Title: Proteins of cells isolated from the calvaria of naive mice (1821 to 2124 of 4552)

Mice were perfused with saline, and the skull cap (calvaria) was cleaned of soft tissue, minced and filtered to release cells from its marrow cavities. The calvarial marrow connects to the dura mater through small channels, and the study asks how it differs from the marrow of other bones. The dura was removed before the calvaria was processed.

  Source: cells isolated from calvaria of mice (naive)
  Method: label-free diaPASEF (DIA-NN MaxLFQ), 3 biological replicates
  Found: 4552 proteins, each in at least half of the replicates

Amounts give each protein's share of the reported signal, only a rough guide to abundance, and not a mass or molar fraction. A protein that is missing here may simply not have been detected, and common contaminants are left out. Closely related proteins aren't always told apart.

G-protein-signaling modulator 3 (Gpsm3): 72 ppm; Neutral cholesterol ester hydrolase 1 (Nceh1): 72 ppm; Abl interactor 1 (Abi1): 72 ppm; E3 SUMO-protein ligase RanBP2 (Ranbp2): 72 ppm; Ena/VASP-like protein (Evl): 72 ppm; Tenascin (Tnc): 72 ppm; Glutaminase kidney isoform, mitochondrial (Gls): 72 ppm; Nucleobindin-2 (Nucb2): 72 ppm; PHD finger protein 20-like protein 1 (Phf20l1): 72 ppm, detected in 2 of 3; Heme-binding protein 1 (Hebp1): 72 ppm; NADH dehydrogenase [ubiquinone] 1 beta subcomplex subunit 8, mitochondrial (Ndufb8): 71 ppm; Sulfide:quinone oxidoreductase, mitochondrial (Sqor): 71 ppm; Methionine aminopeptidase 2 (Metap2): 71 ppm; Peptidyl-prolyl cis-trans isomerase H (Ppih): 71 ppm; Interleukin-1 receptor-associated kinase-like 2 (Irak2): 71 ppm; Glutathione S-transferase A3 (Gsta3): 71 ppm; Syntaxin-binding protein 2 (Stxbp2): 71 ppm; Stalled ribosome sensor GCN1 (Gcn1): 71 ppm; Ubiquitin-like modifier-activating enzyme ATG7 (Atg7): 71 ppm; NADH dehydrogenase [ubiquinone] 1 alpha subcomplex subunit 6 (Ndufa6): 71 ppm; Protein phosphatase 1 regulatory subunit 7 (Ppp1r7): 71 ppm; Dynamin-1 (Dnm1): 71 ppm; General transcription factor II-I (Gtf2i): 71 ppm; Protein transport protein Sec23B (Sec23b): 71 ppm; Interleukin enhancer-binding factor 2 (Ilf2): 71 ppm; cAMP-dependent protein kinase type I-alpha regulatory subunit (Prkar1a): 71 ppm; Developmentally-regulated GTP-binding protein 1 (Drg1): 71 ppm; Filamin-B (Flnb): 71 ppm; Histone-lysine N-methyltransferase 2D (Kmt2d): 71 ppm.
Deoxyribonuclease-2-alpha (Dnase2): 70 ppm; Hydroxymethylglutaryl-CoA lyase, mitochondrial (Hmgcl): 70 ppm; Phenylalanine--tRNA ligase alpha subunit (Farsa): 70 ppm; Hemoglobin subunit beta-H1 (Hbb-bh1): 70 ppm; 6-phosphofructo-2-kinase/fructose-2,6-bisphosphatase 4 (Pfkfb4): 70 ppm; V-type proton ATPase subunit D (Atp6v1d): 70 ppm; Calcium homeostasis endoplasmic reticulum protein (Cherp): 70 ppm; GA-binding protein alpha chain (Gabpa): 70 ppm; Cytoplasmic dynein 1 intermediate chain 2 (Dync1i2): 70 ppm; Multifunctional methyltransferase subunit TRM112-like protein (Trmt112): 70 ppm, detected in 2 of 3; Carboxylic ester hydrolase (Ces2g): 70 ppm; MICOS complex subunit Mic26 (Apoo): 70 ppm; Ubiquitin carboxyl-terminal hydrolase isozyme L5 (Uchl5): 70 ppm; Collagen alpha-1(XVIII) chain (Col18a1): 70 ppm; Tyrosine-protein phosphatase non-receptor type 13 (Ptpn13): 70 ppm, detected in 2 of 3; NAD kinase (Nadk): 70 ppm; Antigen peptide transporter 2 (Tap2): 70 ppm; Glutathione peroxidase 3 (Gpx3): 70 ppm; Dolichol-phosphate mannosyltransferase subunit 1 (Dpm1): 70 ppm; Protein arginine N-methyltransferase 1 (Prmt1): 70 ppm; Phosphoserine phosphatase (Psph): 70 ppm; Thymosin beta-4 (Tmsb4x): 70 ppm; Guanine nucleotide-binding protein G(I)/G(S)/G(O) subunit gamma-2 (Gng2): 70 ppm; DNA-directed RNA polymerase II subunit RPB3 (Polr2c): 69 ppm; Choline transporter-like protein 2 (Slc44a2): 69 ppm; Apolipoprotein B receptor (Apobr): 69 ppm; Serine hydrolase BPHL (Bphl): 69 ppm; Microfibril-associated glycoprotein 4 (Mfap4): 69 ppm; LIM and senescent cell antigen-like-containing domain protein 1 (Lims1): 69 ppm.
Gamma-glutamyl hydrolase (Ggh): 69 ppm; WD40 repeat-containing protein SMU1 (Smu1): 69 ppm; Cytochrome c, somatic (Cycs): 69 ppm; Collagen alpha-2(XI) chain (Col11a2): 69 ppm; Small nuclear ribonucleoprotein G (Snrpg): 69 ppm; Leucine-rich repeat flightless-interacting protein 1 (Lrrfip1): 69 ppm; ATP-binding cassette sub-family A member 17 (Abca17): 69 ppm; RNA transcription, translation and transport factor protein (RTRAF): 69 ppm; Protein tyrosine phosphatase receptor type C-associated protein (Ptprcap): 69 ppm; DNA-directed RNA polymerase II subunit RPB2 (Polr2b): 69 ppm; Eukaryotic translation initiation factor 3 subunit G (Eif3g): 69 ppm; Nucleolar protein 58 (Nop58): 69 ppm; Coiled-coil domain-containing 152 (Ccdc152): 69 ppm; UBX domain-containing protein 2B (Ubxn2b): 69 ppm, detected in 2 of 3; Dolichyl-diphosphooligosaccharide--protein glycosyltransferase subunit MAGT1 (Magt1): 69 ppm; Non-SMC condensin I complex, subunit G (Ncapg): 69 ppm; Flotillin-2 (Flot2): 69 ppm; Integrin alpha-6 (Itga6): 69 ppm; Transportin-1 (Tnpo1): 68 ppm; Anaphase-promoting complex subunit 5 (Anapc5): 68 ppm; Adhesion G protein-coupled receptor E1 (Adgre1): 68 ppm; Serine/threonine-protein phosphatase 5 (Ppp5c): 68 ppm; Serine/threonine-protein kinase 3 (Stk3/Stk4): 68 ppm; SID1 transmembrane family member 2 (Sidt2): 68 ppm; BolA-like protein 2 (Bola2): 68 ppm; Acyl carrier protein, mitochondrial (Ndufab1): 68 ppm; Ceruloplasmin (Cp): 68 ppm; H-2 class I histocompatibility antigen, K-B alpha chain (H2-K1): 68 ppm; Prenylcysteine oxidase 1 (Pcyox1): 68 ppm.
Protein LSM14 homolog A (Lsm14a): 68 ppm; Paraspeckle component 1 (Pspc1): 68 ppm; Protein-glutamine gamma-glutamyltransferase 2 (Tgm2): 68 ppm; Ribosyldihydronicotinamide dehydrogenase [quinone] (Nqo2): 68 ppm; Ubiquitin-fold modifier 1 (Ufm1): 68 ppm; Procollagen galactosyltransferase 1 (Colgalt1): 68 ppm; Neudesin (Nenf): 68 ppm; Prolargin (Prelp): 68 ppm; Transcriptional protein SWT1 (Swt1): 68 ppm; Syntaxin-7 (Stx7): 68 ppm; Peptidyl-prolyl cis-trans isomerase FKBP10 (Fkbp10): 68 ppm; Myosin-10 (Myh10): 68 ppm; Asporin (Aspn): 68 ppm; Scaffold attachment factor B1 (Safb): 68 ppm; Serine/threonine-protein phosphatase 2A 56 kDa regulatory subunit gamma isoform (Ppp2r5c): 68 ppm; Protein MEMO1 (Memo1): 67 ppm; (E3-independent) E2 ubiquitin-conjugating enzyme UBE2O (Ube2o): 67 ppm; BCL2/adenovirus E1B 19 kDa protein-interacting protein 3-like (Bnip3l): 67 ppm; Serine/threonine-protein phosphatase 6 regulatory subunit 3 (Ppp6r3): 67 ppm; ATP-dependent 6-phosphofructokinase, platelet type (Pfkp): 67 ppm; DNA repair protein complementing XP-C cells homolog (Xpc): 67 ppm, detected in 2 of 3; Endoplasmic reticulum aminopeptidase 1 (Erap1): 67 ppm; KH domain-containing RNA-binding protein QKI (Qki): 67 ppm; Trem-like transcript 1 protein (Treml1): 67 ppm; Eukaryotic translation initiation factor 6 (Eif6): 67 ppm; Eukaryotic translation initiation factor 3 subunit J-A (Eif3j1/Eif3j2): 67 ppm; FAS-associated factor 1 (Faf1): 67 ppm; Carnitine O-palmitoyltransferase 1, liver isoform (Cpt1a): 67 ppm; Ubiquitin recognition factor in ER-associated degradation protein 1 (Ufd1): 67 ppm.
Nesprin-3 (Syne3): 67 ppm; Synaptobrevin homolog YKT6 (Ykt6): 67 ppm; NPC intracellular cholesterol transporter 1 (Npc1): 67 ppm; Protein C19orf12 homolog (Q8WUR0): 67 ppm; Citrate synthase (Csl): 67 ppm, detected in 2 of 3; Glutamine-dependent NAD(+) synthetase (Nadsyn1): 67 ppm; Interferon-stimulated gene 20 kDa protein (Isg20): 66 ppm; ATP-dependent 6-phosphofructokinase, liver type (Pfkl): 66 ppm; Oxysterol-binding protein-related protein 8 (Osbpl8): 66 ppm; Receptor-type tyrosine-protein phosphatase gamma (Ptprg): 66 ppm; V-type proton ATPase subunit G 1 (Atp6v1g1): 66 ppm; Leucine-rich repeat and calponin homology domain-containing protein 4 (Lrch4): 66 ppm; Ectonucleoside triphosphate diphosphohydrolase 1 (Entpd1): 66 ppm; ARF GTPase-activating protein GIT2 (Git2): 66 ppm; Secretory carrier-associated membrane protein 2 (Scamp2): 66 ppm; Protein arginine N-methyltransferase 5 (Prmt5): 66 ppm; Olfactomedin-like protein 3 (Olfml3): 66 ppm; Arf-GAP with Rho-GAP domain, ANK repeat and PH domain-containing protein 1 (Arap1): 66 ppm; Ran-binding protein 3 (Ranbp3): 66 ppm; BOS complex subunit NOMO1 (Nomo1): 66 ppm; 26S proteasome non-ATPase regulatory subunit 4 (Psmd4): 66 ppm; Hexokinase HKDC1 (Hkdc1): 66 ppm; ATP-binding cassette sub-family F member 1 (Abcf1): 66 ppm; Di-N-acetylchitobiase (Ctbs): 66 ppm; Calmodulin-regulated spectrin-associated protein 2 (Camsap2): 66 ppm; Band 4.1-like protein 2 (Epb41l2): 66 ppm; Hsp70-binding protein 1 (Hspbp1): 66 ppm, detected in 2 of 3; Delta(3,5)-Delta(2,4)-dienoyl-CoA isomerase, mitochondrial (Ech1): 66 ppm; SWI/SNF-related matrix-associated actin-dependent regulator of chromatin subfamily B member 1 (Smarcb1): 66 ppm.
Tyrosine-protein phosphatase non-receptor type 1 (Ptpn1): 66 ppm; V-type proton ATPase subunit F (Atp6v1f): 66 ppm; DNA primase small subunit (Prim1): 65 ppm; 1,5-anhydro-D-fructose reductase (Akr1e2): 65 ppm; Mitochondrial inner membrane m-AAA protease component paraplegin (Spg7): 65 ppm; DnaJ homolog subfamily B member 1 (Dnajb1): 65 ppm; FGFR1 oncogene partner 2 homolog (Fgfr1op2): 65 ppm; Nuclear pore complex protein Nup133 (Nup133): 65 ppm; Atlastin-3 (Atl3): 65 ppm; Beta-2-microglobulin (B2m): 65 ppm; Cadherin-11 (Cdh11): 65 ppm; Signal recognition particle subunit SRP68 (Srp68): 65 ppm; Proteasome subunit beta type-9 (Psmb9): 65 ppm; NADH dehydrogenase [ubiquinone] iron-sulfur protein 8, mitochondrial (Ndufs8): 65 ppm; Polyadenylate-binding protein 2 (Pabpn1): 65 ppm; Protein phosphatase methylesterase 1 (Ppme1): 65 ppm; Transmembrane 9 superfamily member 2 (Tm9sf2): 65 ppm; Mitochondrial proton/calcium exchanger protein (Letm1): 65 ppm; Protein-L-isoaspartate(D-aspartate) O-methyltransferase (Pcmt1): 65 ppm; Cell division cycle and apoptosis regulator protein 1 (Ccar1): 65 ppm; ABC-type oligopeptide transporter ABCB9 (Abcb9): 65 ppm; Acylphosphatase-1 (Acyp1): 65 ppm; Protein PBDC1 (Pbdc1): 65 ppm; Intersectin-2 (Itsn2): 65 ppm; Sp110 nuclear body protein (Sp110): 65 ppm; Far upstream element (FUSE)-binding protein 3 (Fubp3): 65 ppm; Sorting nexin-1 (Snx1): 65 ppm; Mitochondrial import inner membrane translocase subunit TIM44 (Timm44): 65 ppm; Eukaryotic translation initiation factor 1A, X-chromosomal (Eif1ax): 64 ppm.
Chromobox protein homolog 5 (Cbx5): 64 ppm; DnaJ homolog subfamily B member 11 (Dnajb11): 64 ppm; WD repeat-containing protein 82 (Wdr82): 64 ppm; Gamma-aminobutyric acid receptor-associated protein-like 2 (Gabarapl2): 64 ppm; DNA-directed RNA polymerase II subunit RPB1 (Polr2a): 64 ppm; Zinc finger MYM-type protein 2 (Zmym2): 64 ppm; Receptor-type tyrosine-protein phosphatase eta (Ptprj): 64 ppm; Glycerol-3-phosphate dehydrogenase [NAD(+)], cytoplasmic (Gpd1): 64 ppm; Ubiquitin-associated protein 2-like (Ubap2l): 64 ppm; CDGSH iron-sulfur domain-containing protein 2 (Cisd2): 64 ppm; Small ribosomal subunit protein eS27-like (Rps27l): 64 ppm; Beta-arrestin-1 (Arrb1): 64 ppm; Mannose-1-phosphate guanylyltransferase catalytic subunit beta (Gmppb): 64 ppm; C-type lectin domain family 12 member A (Clec12a): 64 ppm; Serine incorporator 3 (Serinc3): 64 ppm, detected in 2 of 3; Nuclear envelope pore membrane protein POM 121 (Pom121): 64 ppm, detected in 2 of 3; Stathmin-2 (Stmn2): 64 ppm; Threonine--tRNA ligase 1, cytoplasmic (Tars1): 64 ppm; Putative phospholipase B-like 2 (Plbd2): 64 ppm; Peflin (Pef1): 64 ppm; U6 snRNA-associated Sm-like protein LSm4 (Lsm4): 64 ppm; Argininosuccinate lyase (Asl): 64 ppm; Cilia- and flagella-associated protein 36 (Cfap36): 64 ppm, detected in 2 of 3; WD repeat and HMG-box DNA-binding protein 1 (Wdhd1): 63 ppm; Amidophosphoribosyltransferase (Ppat): 63 ppm; F-box/WD repeat-containing protein 2 (Fbxw2): 63 ppm, detected in 2 of 3; Arginine and glutamate-rich protein 1 (Arglu1): 63 ppm; Ferric-chelate reductase 1 (FRRS1): 63 ppm, detected in 2 of 3; Protein-tyrosine kinase 2-beta (Ptk2b): 63 ppm.
Rab GTPase-binding effector protein 1 (Rabep1): 63 ppm, detected in 2 of 3; Serine/arginine-rich splicing factor 10 (Srsf10): 63 ppm; Pre-mRNA-processing factor 6 (Prpf6): 63 ppm, detected in 2 of 3; Lysophosphatidylserine lipase ABHD12 (Abhd12): 63 ppm; Glycogen [starch] synthase, muscle (Gys1): 63 ppm; Plexin domain-containing protein 2 (Plxdc2): 63 ppm; Plasma membrane calcium-transporting ATPase 1 (Atp2b1): 63 ppm; Major vault protein (Mvp): 63 ppm; DnaJ heat shock protein family (Hsp40) member C13 (Dnajc13): 63 ppm; Kinesin-1 heavy chain (Kif5b): 63 ppm, detected in 2 of 3; Disks large-associated protein 4 (Dlgap4): 63 ppm, detected in 2 of 3; Protein transport protein Sec61 subunit alpha isoform 1 (Sec61a1): 63 ppm; Tubulin gamma-1 chain (Tubg1/Tubg2): 63 ppm; Protein KTI12 homolog (Kti12): 63 ppm; PC4 and SFRS1-interacting protein (Psip1): 63 ppm; Ubiquitin carboxyl-terminal hydrolase isozyme L1 (Uchl1): 63 ppm; Kinesin-like protein KIF15 (Kif15): 63 ppm; Sister chromatid cohesion protein PDS5 homolog B (Pds5b): 62 ppm; Tyrosine-protein kinase HCK (Hck): 62 ppm; OCIA domain-containing protein 1 (Ociad1): 62 ppm; Phospholipid scramblase 1 (Plscr1): 62 ppm; Pyrin and HIN domain-containing protein 1 (Pyhin1): 62 ppm; Mitochondrial import inner membrane translocase subunit TIM50 (Timm50): 62 ppm; L-selectin (Sell): 62 ppm; Surfeit locus protein 4 (Surf4): 62 ppm; Neutral amino acid transporter B(0) (Slc1a5): 62 ppm; Alpha-2-macroglobulin receptor-associated protein (Lrpap1): 62 ppm; Ribosomal protein S6 kinase alpha-3 (Rps6ka3): 62 ppm; U2 small nuclear ribonucleoprotein B'' (Snrpb2): 62 ppm.
V-type proton ATPase subunit H (Atp6v1h): 62 ppm; Macrophage mannose receptor 1 (Mrc1): 62 ppm; Ataxin-10 (Atxn10): 62 ppm; CST complex subunit TEN1 (Ten1): 62 ppm, detected in 2 of 3; Long-chain-fatty-acid--CoA ligase 5 (Acsl5): 62 ppm; Glyoxylate reductase/hydroxypyruvate reductase (Grhpr): 62 ppm; Medium-chain acyl-CoA ligase ACSF2, mitochondrial (Acsf2): 62 ppm; ADP-sugar pyrophosphatase (Nudt5): 62 ppm; Rabankyrin-5 (Ankfy1): 62 ppm; COP9 signalosome complex subunit 3 (Cops3): 62 ppm; Lysine-specific histone demethylase 1A (Kdm1a): 61 ppm; Transcription initiation factor IIB (Gtf2b): 61 ppm; Alpha-1-antitrypsin 1-3 (Serpina1c): 61 ppm; Tumor necrosis factor alpha-induced protein 8-like protein 2 (Tnfaip8l2): 61 ppm; C-terminal-binding protein 2 (Ctbp2): 61 ppm; High mobility group nucleosome-binding domain-containing protein 5 (Hmgn5): 61 ppm; Condensin complex subunit 1 (Ncapd2): 61 ppm; Antiviral innate immune response receptor RIG-I (Rigi): 61 ppm; Nucleoporin 205 (Nup205): 61 ppm; Dematin (Dmtn): 61 ppm; Sortilin (Sort1): 61 ppm; Nuclear pore complex protein Nup160 (Nup160): 61 ppm; Collagen alpha-1(V) chain (Col5a1): 61 ppm; Glycine amidinotransferase, mitochondrial (Gatm): 61 ppm; Methylosome subunit pICln (Clns1a): 61 ppm; Phospholipase A-2-activating protein (Plaa): 61 ppm; Histone-lysine N-methyltransferase, H3 lysine-36 specific (Nsd1): 61 ppm, detected in 2 of 3; Ubiquitin-like protein NEDD8 (Nedd8): 61 ppm; Nesprin-2 (Syne2): 61 ppm.
Thymidylate synthase (Tyms): 61 ppm; Dual specificity mitogen-activated protein kinase kinase 3 (Map2k3): 61 ppm; Importin-9 (Ipo9): 61 ppm; SWI/SNF complex subunit SMARCC2 (Smarcc2): 61 ppm; 4-alpha-glucanotransferase (Agl): 61 ppm; E3 ubiquitin-protein ligase ARIH1 (Arih1): 61 ppm; 2'-5'-oligoadenylate synthase 3 (Oas3): 61 ppm; Desmoplakin (Dsp): 61 ppm; Endoplasmic reticulum transmembrane helix translocase (Atp13a1): 61 ppm; Ubiquitin-like domain-containing CTD phosphatase 1 (Ublcp1): 61 ppm, detected in 2 of 3; AP-2 complex subunit sigma (Ap2s1): 61 ppm, detected in 2 of 3; DNA polymerase delta catalytic subunit (Pold1): 61 ppm; Ammonium transporter Rh type A (Rhag): 60 ppm; 5'-AMP-activated protein kinase catalytic subunit alpha-1 (Prkaa1): 60 ppm; Golgi-associated plant pathogenesis-related protein 1 (Glipr2): 60 ppm; Myoferlin (Myof): 60 ppm; Maltase-glucoamylase (Mgam): 60 ppm; Protein LYRIC (Mtdh): 60 ppm; A-kinase anchor protein 12 (Akap12): 60 ppm; Transcription elongation factor SPT6 (Supt6h): 60 ppm, detected in 2 of 3; Cyclin-dependent kinase 2 (Cdk2): 60 ppm; Macrophage-expressed gene 1 protein (Mpeg1): 60 ppm; Hemopexin (Hpx): 60 ppm; Acrosin-binding protein (Acrbp): 60 ppm, detected in 2 of 3; Cell adhesion molecule 1 (Cadm1): 60 ppm; Serpin B6 (Serpinb6): 60 ppm; Testis-expressed protein 2 (Tex2): 60 ppm; Pterin-4-alpha-carbinolamine dehydratase 2 (Pcbd2): 60 ppm; Ras-related protein Ral-B (Ralb): 60 ppm.
von Willebrand factor A domain-containing protein 8 (Vwa8): 60 ppm, detected in 2 of 3; Sec24-related gene family, member C (S. cerevisiae) (Sec24c): 60 ppm; GRB10-interacting GYF protein 2 (Gigyf2): 60 ppm; ER membrane protein complex subunit 1 (Emc1): 60 ppm; Myosin regulatory light polypeptide 9 (Myl9): 60 ppm; Monocarboxylate transporter 1 (Slc16a1): 60 ppm; Sphingosine-1-phosphate lyase 1 (Sgpl1): 60 ppm; Ubiquitin-conjugating enzyme E2 K (Ube2k): 60 ppm; NIF3-like protein 1 (Nif3l1): 60 ppm; Striatin-3 (Strn3): 60 ppm; Cytochrome b5 type B (Cyb5b): 60 ppm; Mitochondrial pyruvate carrier 2 (Mpc2): 60 ppm; Putative ATP-dependent RNA helicase DHX57 (Dhx57): 60 ppm, detected in 2 of 3; Serine/threonine-protein kinase 10 (Stk10): 60 ppm.